== Pseudomonas aeruginosa PA14_32890 – Lipoprotein YgdI/YgdR-like SH3-like domain-containing protein [A0A0H2ZBD8] ==

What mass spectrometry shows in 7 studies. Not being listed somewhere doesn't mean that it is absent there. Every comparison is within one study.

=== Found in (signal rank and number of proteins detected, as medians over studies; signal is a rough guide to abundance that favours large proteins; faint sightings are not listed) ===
- cultured cells | rank 900 of 2500 (6 studies, 410 to 2500)

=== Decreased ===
- 6 h vs 1 h of growth, in Pseudomonas aeruginosa PA14 liquid cultures: 1.8× (n=4)
- 10 h vs 1 h of growth, in Pseudomonas aeruginosa PA14 liquid cultures: 5.4× (n=4)